# QARS1 Glutamine--tRNA ligase, Homo sapiens (entries 1 to 293 of 1172)

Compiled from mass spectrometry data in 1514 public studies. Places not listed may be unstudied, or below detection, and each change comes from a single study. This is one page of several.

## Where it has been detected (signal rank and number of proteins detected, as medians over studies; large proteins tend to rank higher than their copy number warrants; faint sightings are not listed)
• SaOS-2 cells [no. 110 of 7000 (1 study)]
• Hep3B2.1-7 cells [no. 110 of 6600 (1 study)]
• SNU-423 cells [no. 170 of 6600 (1 study)]
• ovarian clear cell carcinoma cells [no. 170 of 6100 (1 study)]
• RERF-LC-KJ cells [no. 120 of 3300 (1 study)]
• mammary epithelial and breast cancer cell lines [no. 150 of 4300 (1 study)]
• KM12L4a cells [no. 180 of 5600 (1 study)]
• 1BR3-hTERT cells [no. 210 of 7400 (1 study)]
• 1321N1 cells [no. 260 of 11000 (1 study)]
• SNU-C5 cells (Homo sapiens with Escherichia coli) [no. 250 of 9100 (1 study)]
• ABC-1 cells [no. 160 of 3300 (1 study)]
• TEX cells [no. 230 of 6800 (1 study)]
• Huh7 cells (Homo sapiens with SARS coronavirus) [no. 220 of 6500 (1 study)]
• urothelial tumoroids [no. 180 of 3800 (1 study)]
• NCH82 cells [no. 150 of 2600 (1 study)]
• 293T cells (Homo sapiens with Severe acute respiratory syndrome coronavirus 2) [no. 260 of 7600 (1 study)]
• SNU-C5 cells [no. 270 of 8000 (1 study)]
• urothelial tumor cells [no. 190 of 3700 (1 study)]
• organotypic epidermis [no. 260 of 6700 (1 study)]
• C-28/I2 cells [no. 200 of 3800 (1 study)]
• stem cell-derived cerebral organoids [no. 240 of 5600 (1 study)]
• melanoma [no. 280 of 7300 (3 studies, 78 to 1300)]
• A549 cells (Homo sapiens with Human adenovirus C serotype 5) [no. 250 of 5600 (1 study)]
• LS180 cells [no. 350 of 11000 (1 study)]
• OECM-1 cells [no. 280 of 6700 (1 study)]
• cultured cancer cells [no. 310 of 8300 (1 study)]
• embryoid bodies [no. 290 of 7200 (1 study)]
• MDA-MB-231-LM2 cells [no. 260 of 5600 (1 study)]
• A673 cells [no. 270 of 5900 (2 studies, 75 to 470)]
• SW1710 cells [no. 180 of 2500 (1 study)]
• PSN1 cells [no. 340 of 8900 (1 study)]
• pancreatic stellate cells [no. 230 of 4200 (1 study)]
• UPMM3 cells [no. 200 of 3200 (1 study)]
• MM6 cells [no. 280 of 5900 (1 study)]
• kidney tubular epithelial cells [no. 350 of 9200 (1 study)]
• NCI-H292 cells [no. 160 of 2000 (1 study)]
• MEL202 R625G-DEG cells [no. 330 of 7900 (1 study)]
• pericytes [no. 300 of 6500 (1 study)]
• JJN-3 cells [no. 340 of 8400 (1 study)]
• SCC13 cells [no. 250 of 4400 (1 study)]
• MDA-MB-468 cells [no. 280 of 5600 (5 studies, 110 to 340)]
• placenta barrier model [no. 320 of 7000 (1 study)]
• LS1034 cells [no. 350 of 7900 (1 study)]
• A549-hACE2 cells [no. 320 of 6700 (1 study)]
• D283 Med cells [no. 390 of 9600 (1 study)]
• A549-hACE2 cells (Homo sapiens with Severe acute respiratory syndrome coronavirus 2) [no. 320 of 6700 (1 study)]
• NCI-H838 cells [no. 220 of 3100 (1 study)]
• SKM-1 cells [no. 310 of 6000 (1 study)]
• PC-3 cells [no. 300 of 5800 (10 studies, middle half 200 to 590)]
• ACH-3P cells [no. 200 of 2600 (1 study)]
• Huh7 cells (Homo sapiens with Severe acute respiratory syndrome coronavirus 2) [no. 310 of 5900 (2 studies, 180 to 430)]
• 293T cells [no. 290 of 5400 (2 studies, 250 to 340)]
• Huh7 cells (Homo sapiens with MERS coronavirus) [no. 330 of 6900 (1 study)]
• WM239A cells [no. 340 of 7200 (1 study)]
• SIG-M5 cells [no. 310 of 5800 (1 study)]
• JeKo-1 cells [no. 300 of 5500 (1 study)]
• MCF7 and T47D cells [no. 350 of 7400 (1 study)]
• NCI-H1568 cells [no. 340 of 7200 (1 study)]
• U1 cells (Homo sapiens with Human immunodeficiency virus 1) [no. 330 of 6400 (1 study)]
• KBM-7 cells [no. 360 of 7500 (1 study)]
• KM12 cells [no. 310 of 5500 (2 studies, 230 to 380)]
• Mono-Mac-6 cells [no. 330 of 6000 (1 study)]
• nasal mucosa [no. 270 of 4000 (1 study)]
• Hs 578T cells [no. 320 of 5600 (2 studies, 260 to 380)]
• low-grade serous ovarian cancer cells [no. 250 of 3400 (1 study)]
• UPMM2 cells [no. 240 of 3000 (1 study)]
• GAMG cells [no. 360 of 7000 (2 studies, 330 to 390)]
• U2OS cells [no. 300 of 4800 (20 studies, middle half 160 to 550)]
• HCCLM3 cells [no. 340 of 5800 (1 study)]
• GP2d cells [no. 350 of 6200 (1 study)]
• SK-BR-3 cells [no. 330 of 5600 (3 studies, 210 to 2100)]
• U937 cells [no. 330 of 5400 (6 studies, 280 to 440)]
• lentoid bodies [no. 420 of 8700 (1 study)]
• T2 cells [no. 310 of 4700 (1 study)]
• Tig120 fibroblasts [no. 260 of 3500 (1 study)]
• lymphoblastoid cells [no. 270 of 3600 (2 studies)]
• LNCaP AI cells [no. 370 of 6700 (1 study)]
• liver sinusoidal endothelial cells [no. 380 of 6800 (1 study)]
• KG-1 cells [no. 360 of 6000 (1 study)]
• VM-Cub-1 cells [no. 220 of 2400 (1 study)]
• SK-MEL-28 cells [no. 380 of 7000 (2 studies, 240 to 540)]
• 92-1 cells [no. 250 of 2900 (1 study)]
• SK-N-SH cells (Homo sapiens with Severe acute respiratory syndrome coronavirus 2) [no. 310 of 4600 (1 study)]
• HEL92.1.7 cells [no. 350 of 5800 (1 study)]
• T47D cells [no. 310 of 4300 (8 studies, middle half 230 to 580)]
• DKFZ-BT66 cells [no. 360 of 5700 (1 study)]
• OCI-AML5 cells [no. 370 of 5900 (1 study)]
• OCI-Ly1 cells [no. 430 of 7900 (1 study)]
• T-REx-293 cells [no. 410 of 7100 (2 studies, 280 to 540)]
• LN-229 cells [no. 260 of 2900 (1 study)]
• Huh1 cells [no. 380 of 5900 (2 studies, 240 to 520)]
• NB4 cells [no. 390 of 6000 (1 study)]
• THP-1 cells (Homo sapiens with Semliki Forest virus) [no. 360 of 4900 (1 study)]
• TIG-3 cells [no. 420 of 6700 (1 study)]
• DLD-1 cells [no. 320 of 3800 (9 studies, middle half 300 to 400)]
• UPMD2 cells [no. 290 of 3200 (1 study)]
• bladder cancer cell lines [no. 360 of 4900 (1 study)]
• BxPC-3 cells [no. 300 of 3300 (3 studies, 300 to 450)]
• A375 cells [no. 380 of 5500 (15 studies, middle half 340 to 600)]
• PL-21 cells [no. 390 of 5700 (1 study)]
• A549 cells (Homo sapiens with Influenza B virus) [no. 380 of 5300 (1 study)]
• OMM2.3 cells [no. 300 of 3300 (1 study)]
• HEK293T cells (Homo sapiens with Severe acute respiratory syndrome coronavirus 2) [no. 380 of 5200 (1 study)]
• embryonic stem cells [no. 440 of 7100 (6 studies, 250 to 910)]
• ML-2 cells [no. 400 of 5800 (1 study)]
• cultured adipocytes [no. 410 of 6000 (1 study)]
• GSC456 glioblastoma stem cells [no. 450 of 7000 (1 study)]
• SET-2 cells [no. 410 of 5900 (1 study)]
• HPNE cells [no. 380 of 4900 (1 study)]
• fibroblasts (Homo sapiens with human cytomegalovirus) [no. 440 of 6600 (1 study)]
• SF188 cells [no. 290 of 2800 (1 study)]
• CHP-212 cells [no. 240 of 1900 (1 study)]
• SD-1 cells [no. 410 of 5700 (1 study)]
• iPSC-derived cardiac cells [no. 450 of 6800 (1 study)]
• BT-549 cells [no. 420 of 5900 (4 studies, 290 to 1100)]
• A549 cells (Homo sapiens with Simian adenovirus Y25 with Severe acute respiratory syndrome coronavirus 2) [no. 440 of 6400 (1 study)]
• RC-K8 cells [no. 490 of 7800 (1 study)]
• Caco-2 cells (Homo sapiens with Severe acute respiratory syndrome coronavirus 2) [no. 400 of 5100 (4 studies, 220 to 550)]
• OCI-AML2 cells [no. 400 of 5200 (2 studies, 370 to 440)]
• renal proximal tubular epithelial cells (Homo sapiens with BK polyomavirus) [no. 480 of 7500 (1 study)]
• internal thoracic artery endothelial cells [no. 310 of 3000 (1 study)]
• dermal microvascular endothelial cells [no. 460 of 6700 (2 studies, 370 to 550)]
• Huh-7 Lunet cells [no. 290 of 2700 (1 study)]
• SW1990 cells [no. 470 of 7000 (1 study)]
• PLB-985 cells [no. 440 of 5900 (1 study)]
• OCI-AML3 cells [no. 380 of 4300 (3 studies, 350 to 940)]
• brain microvascular endothelial cells [no. 420 of 5300 (3 studies, 330 to 790)]
• BJ-5ta cells [no. 460 of 6400 (1 study)]
• renal proximal tubular epithelial cells [no. 500 of 7500 (1 study)]
• hCMEC/D3 cells [no. 430 of 5500 (2 studies, 36 to 820)]
• HaCaT cells (Homo sapiens with Human alphaherpesvirus 1) [no. 440 of 5800 (1 study)]
• colorectal cancer organoids [no. 390 of 4600 (4 studies, 210 to 770)]
• HFFF-TERT fibroblasts [no. 480 of 6900 (2 studies, 470 to 490)]
• HFFF-TERT fibroblasts (Homo sapiens with Vaccinia virus) [no. 480 of 6900 (2 studies, 480 to 490)]
• mesangial cells [no. 480 of 6800 (1 study)]
• differentiated neural progenitor cells [no. 450 of 5900 (1 study)]
• A549-ACE2 cells (Homo sapiens with Severe acute respiratory syndrome coronavirus 2) [no. 440 of 5700 (3 studies, 430 to 1000)]
• OVCAR-8 cells [no. 460 of 6000 (3 studies, 410 to 660)]
• retinal pigment epithelium [no. 500 of 7100 (1 study)]
• glioblastoma cells [no. 430 of 5400 (4 studies, 310 to 840)]
• glioma stem cells [no. 500 of 7000 (3 studies, 300 to 740)]
• fibroblasts (Homo sapiens with Murine respirovirus) [no. 500 of 7300 (1 study)]
• U251 cells [no. 440 of 5400 (3 studies, 370 to 550)]
• AC16 cells (Homo sapiens with Severe acute respiratory syndrome coronavirus 2) [no. 390 of 4400 (1 study)]
• cancer cell lines [no. 490 of 6900 (2 studies, 390 to 600)]
• iPSC-derived podocytes [no. 340 of 3400 (1 study)]
• EOL-1 cells [no. 450 of 5900 (1 study)]
• RD cells (Homo sapiens with Enterovirus A71) [no. 300 of 2600 (1 study)]
• BT-20 cells [no. 460 of 6000 (2 studies, 390 to 530)]
• A1847 cells [no. 390 of 4400 (1 study)]
• RS4;11 cells [no. 460 of 5800 (1 study)]
• ME-1 cells [no. 460 of 5800 (1 study)]
• SW48 cells [no. 350 of 3400 (1 study)]
• TT cells [no. 540 of 8100 (1 study)]
• K029A cells [no. 490 of 6600 (1 study)]
• KG-1a cells [no. 470 of 6000 (1 study)]
• hTERT RPE-1 cells [no. 510 of 7100 (3 studies, 310 to 770)]
• urothelial cells (Homo sapiens with BK polyomavirus) [no. 530 of 7500 (1 study)]
• enteroids [no. 480 of 6300 (1 study)]
• HepAD38 cells [no. 400 of 4400 (1 study)]
• HK-2 cells (Homo sapiens with Severe acute respiratory syndrome coronavirus 2) [no. 400 of 4300 (1 study)]
• HL-60 cells [no. 420 of 4600 (6 studies, 250 to 3500)]
• iPSC-derived neuronal cells [no. 540 of 7600 (1 study)]
• HFFF-TERT fibroblasts (Homo sapiens with Human betaherpesvirus 5) [no. 510 of 7000 (2 studies, 450 to 580)]
• induced pluripotent stem cells [no. 520 of 7000 (20 studies, middle half 440 to 740)]
• HCT116 cells [no. 440 of 5100 (34 studies, middle half 360 to 630)]
• N/TERT keratinocytes [no. 420 of 4700 (1 study)]
• A549 cells (Homo sapiens with Influenza A virus) [no. 530 of 7100 (4 studies, 370 to 1100)]
• urothelial cells [no. 550 of 7500 (1 study)]
• RKO cells [no. 460 of 5200 (9 studies, middle half 400 to 580)]
• NIH:OVCAR-3 cells [no. 440 of 4900 (1 study)]
• Patu-T cells [no. 330 of 2800 (1 study)]
• H9 embryonic stem cells [no. 430 of 4600 (1 study)]
• pericytes (Homo sapiens with Human immunodeficiency virus 1 with Severe acute respiratory syndrome coronavirus 2) [no. 520 of 6500 (1 study)]
• KM12C cells [no. 530 of 6800 (1 study)]
• LNCaP-abl cells [no. 280 of 1900 (1 study)]
• gingival fibroblasts (Homo sapiens with Human alphaherpesvirus 1) [no. 460 of 5200 (1 study)]
• A549-ACE2 cells [no. 490 of 5700 (3 studies, 440 to 1100)]
• naive pluripotent stem cells [no. 420 of 4300 (1 study)]
• iPS cells [no. 370 of 3400 (5 studies, 290 to 700)]
• NCI-H1975 cells [no. 480 of 5500 (2 studies, 260 to 700)]
• pleura [no. 480 of 5500 (1 study)]
• Kasumi-1 cells [no. 440 of 4500 (3 studies, 370 to 470)]
• KYSE-270 cells [no. 600 of 8300 (1 study)]
• kidney cortex [no. 520 of 6200 (1 study)]
• NCI-H929 cells [no. 610 of 8500 (1 study)]
• MOLT-16 cells [no. 380 of 3400 (1 study)]
• HFFF2 cells (Homo sapiens with Human betaherpesvirus 5) [no. 540 of 6800 (1 study)]
• BT-474 cells [no. 500 of 5800 (4 studies, 440 to 750)]
• gastric cancer cell lines [no. 570 of 7500 (1 study)]
• DKFZ-BT40 cells [no. 500 of 5600 (1 study)]
• bronchial epithelial cells (Homo sapiens with Severe acute respiratory syndrome coronavirus 2) [no. 490 of 5400 (1 study)]
• AsPC-1 cells [no. 420 of 4000 (3 studies, 410 to 470)]
• HFF-1 cells (Homo sapiens with Human betaherpesvirus 5) [no. 470 of 5100 (1 study)]
• iPSC-derived myoblasts [no. 500 of 5700 (1 study)]
• OKF6/TERT1 cells [no. 430 of 4100 (1 study)]
• MM.1S cells [no. 500 of 5600 (8 studies, middle half 450 to 710)]
• fibroblasts [no. 510 of 5700 (6 studies, 400 to 860)]
• THP-1 macrophages (Homo sapiens with Vaccinia virus) [no. 570 of 7200 (1 study)]
• Huh7 cells [no. 540 of 6500 (14 studies, middle half 420 to 900)]
• iPSC-derived neural cells [no. 610 of 8300 (1 study)]
• iPSC-derived retinal pigment epithelium [no. 580 of 7600 (1 study)]
• patient-derived tumoroids [no. 550 of 6600 (1 study)]
• PEER cells [no. 390 of 3400 (1 study)]
• Expi293F cells [no. 400 of 3400 (1 study)]
• astrocytes [no. 430 of 4000 (3 studies, 420 to 780)]
• trophoblast stem cells [no. 490 of 5200 (2 studies, 300 to 680)]
• CCRF-CEM cells [no. 410 of 3600 (1 study)]
• HPAC cells [no. 330 of 2400 (3 studies, 280 to 560)]
• HEK293T cells [no. 490 of 5200 (47 studies, middle half 420 to 700)]
• ERα-CALUX cells [no. 470 of 4700 (1 study)]
• UMRC-2 cells [no. 340 of 2400 (1 study)]
• bronchial epithelial cells (Homo sapiens with Severe acute respiratory syndrome-related coronavirus) [no. 500 of 5400 (1 study)]
• tumor pericytes [no. 510 of 5600 (1 study)]
• intestinal epithelial cell monolayers [no. 510 of 5500 (1 study)]
• HUVEC-CS cells [no. 530 of 5900 (1 study)]
• A-498 cells [no. 510 of 5300 (2 studies, 480 to 530)]
• OE19 cells [no. 400 of 3200 (1 study)]
• pericytes (Homo sapiens with Severe acute respiratory syndrome coronavirus 2) [no. 560 of 6500 (1 study)]
• WM-266-4 cells [no. 340 of 2500 (1 study)]
• pancreatic neuroendocrine neoplasm [no. 580 of 7000 (1 study)]
• SW1463 cells [no. 650 of 8600 (1 study)]
• B-ALL cells [no. 300 of 1800 (1 study)]
• hepatic stellate cells [no. 570 of 6400 (1 study)]
• IMR-90 cells [no. 610 of 7500 (1 study)]
• LM3 cells [no. 520 of 5300 (1 study)]
• SU.86.86 cells [no. 640 of 7900 (1 study)]
• breast tumor [no. 460 of 4100 (7 studies, 400 to 1100)]
• triple-negative breast cancer cells [no. 340 of 2300 (1 study)]
• Ishikawa cells [no. 530 of 5400 (2 studies, 220 to 830)]
• Purkinje cells [no. 420 of 3400 (1 study)]
• SUM159PT cells [no. 540 of 5600 (5 studies, 290 to 1000)]
• OE33 cells [no. 490 of 4600 (2 studies, 310 to 680)]
• SH-SY5Y cells [no. 610 of 7100 (16 studies, middle half 440 to 740)]
• COR-L24 cells [no. 670 of 8500 (1 study)]
• pancreatic cancer cells [no. 580 of 6300 (3 studies, 520 to 1700)]
• RPE1 cells [no. 400 of 3000 (6 studies, 280 to 580)]
• MDA-MB-231 cells [no. 470 of 4100 (40 studies, middle half 370 to 720)]
• KMS-34 cells [no. 500 of 4700 (1 study)]
• BJ fibroblasts [no. 370 of 2500 (1 study)]
• valve interstitial cells [no. 640 of 7600 (1 study)]
• HFFF2 cells [no. 600 of 6700 (1 study)]
• bone marrow stromal stem cells [no. 450 of 3700 (1 study)]
• limbal epithelial stem cells [no. 470 of 4100 (1 study)]
• SW480 and SW620 cells [no. 450 of 3700 (1 study)]
• NB1 cells [no. 680 of 8300 (2 studies, 310 to 1000)]
• SKOV3-IP1 cells [no. 590 of 6300 (1 study)]
• epidermal keratinocytes [no. 430 of 3400 (2 studies, 120 to 740)]
• metastatic tumor [no. 340 of 2100 (1 study)]
• granulosa cells [no. 470 of 4000 (4 studies, 430 to 870)]
• mesenchymal stem cells [no. 520 of 4800 (4 studies, 330 to 1100)]
• HepG2 cells [no. 580 of 6000 (20 studies, middle half 380 to 740)]
• SeAx cells [no. 440 of 3500 (1 study)]
• exocrine pancreas [no. 570 of 5800 (2 studies, 540 to 600)]
• HUVEC [no. 590 of 6000 (7 studies, 350 to 950)]
• RPMI-8226 cells [no. 530 of 4900 (3 studies, 470 to 800)]
• JSQ-3 cells [no. 430 of 3300 (1 study)]
• ARPE-19 cells [no. 620 of 6600 (2 studies, 380 to 860)]
• MOLM-13 cells [no. 530 of 4800 (4 studies, 460 to 770)]
• colon mucosa [no. 470 of 3700 (4 studies, 450 to 630)]
• 2102Ep cells [no. 430 of 3200 (1 study)]
• hESC-derived organoids [no. 650 of 7200 (1 study)]
• colon goblet cells [no. 630 of 6800 (1 study)]
• HSC-6 cells [no. 440 of 3200 (1 study)]
• P12-ICHIKAWA cells [no. 440 of 3300 (1 study)]
• lymphoma cell lines [no. 740 of 9100 (1 study)]
• trophectoderm stem cells [no. 420 of 3000 (1 study)]
• endothelial cells [no. 400 of 2700 (2 studies, 200 to 590)]
• Calu-3 cells (Homo sapiens with Severe acute respiratory syndrome coronavirus 2) [no. 660 of 7400 (4 studies, 290 to 880)]
• LOUCY cells [no. 460 of 3600 (1 study)]
• activated CD4+ T cells [no. 450 of 3400 (1 study)]
• luminal progenitor cells [no. 590 of 5800 (1 study)]
• A549 cells [no. 610 of 6200 (32 studies, middle half 450 to 770)]
• U-87 MG cells [no. 560 of 5200 (4 studies, 440 to 880)]
• QBI-293 cells [no. 640 of 7000 (1 study)]
• MDA-MB-415 cells [no. 490 of 4000 (1 study)]
• HBEC3-KT cells [no. 530 of 4600 (1 study)]
• DU145 cells [no. 610 of 6200 (2 studies, 570 to 660)]
• ovarian tumor [no. 670 of 7300 (3 studies, 560 to 970)]
• BEAS-2B cells [no. 520 of 4400 (2 studies, 320 to 710)]
• RD cells [no. 690 of 7700 (2 studies, 670 to 710)]
• HFE cells [no. 320 of 1700 (1 study)]
• QH cells [no. 470 of 3500 (1 study)]
• mammary xenograft tumor (Homo sapiens with Mus musculus) [no. 710 of 8100 (1 study)]
• low-density neutrophils [no. 450 of 3200 (1 study)]
• chorionic villi [no. 310 of 1500 (1 study)]
• SCaBER cells [no. 580 of 5400 (1 study)]
• EA.hy926 cells [no. 700 of 7900 (2 studies, 490 to 910)]
• astrocytes (Homo sapiens with Human immunodeficiency virus 1 with Severe acute respiratory syndrome coronavirus 2) [no. 590 of 5600 (1 study)]
• 22Rv1 cells [no. 560 of 5100 (9 studies, middle half 500 to 830)]
• SW480 cells [no. 620 of 6100 (8 studies, middle half 500 to 760)]
• astrocytes (Homo sapiens with Severe acute respiratory syndrome coronavirus 2) [no. 590 of 5600 (1 study)]
• dermal lymphatic endothelial cells [no. 540 of 4600 (1 study)]